**Tex101 Testis-expressed protein 101 in Mus musculus**

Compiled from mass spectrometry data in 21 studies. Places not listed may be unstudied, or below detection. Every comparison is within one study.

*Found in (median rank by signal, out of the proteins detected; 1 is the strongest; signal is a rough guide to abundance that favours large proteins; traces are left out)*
testis | #200 of 4800 (10 studies, middle half 85 to 330)
round spermatids | #470 of 6100 (2 studies, 260 to 680)
sperm | #430 of 4200 (3 studies, 60 to 610)
spermatocytes | #1100 of 7000 (1 study)
BV-2 cells | #1300 of 5300 (2 studies, 1200 to 1500)
spermatogonia | #2700 of 4600 (1 study)

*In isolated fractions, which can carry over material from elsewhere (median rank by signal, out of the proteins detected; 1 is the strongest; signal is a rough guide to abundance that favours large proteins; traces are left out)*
leptotene/zygotene spermatocytes, chromatin | #190 of 1700 (1 study)
testis, 80S ribosomes | #250 of 1400 (1 study)
pachytene/diplotene/diakinesis spermatocytes, chromatin | #370 of 2000 (1 study)

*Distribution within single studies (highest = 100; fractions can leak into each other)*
BV-2 cells 100

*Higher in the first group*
zygotene vs leptotene spermatocytes [sorted male germ cells from mouse testis]: 7.2× (n=3)

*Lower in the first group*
postnatal day 5 vs day 2 [oocytes isolated from mouse ovaries]: quantified only in P2 (n=6)
early diplotene vs late pachytene spermatocytes [sorted male germ cells from mouse testis]: 2.4× (n=3)
Stra8-Cre Rnu11 (U11 snRNA) knockout vs control [testes of postnatal day 14 mice]: 1.7× (n=3)